Danio rerio zgc:153921 [ENSDARP00000116335]

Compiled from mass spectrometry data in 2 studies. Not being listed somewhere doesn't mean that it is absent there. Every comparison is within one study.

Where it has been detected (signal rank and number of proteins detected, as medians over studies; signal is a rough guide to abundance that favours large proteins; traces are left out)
* atrium; no. 1300 of 5300 (1 study)
* eye; no. 1200 of 2700 (1 study)
* ventricle; no. 1900 of 5000 (1 study)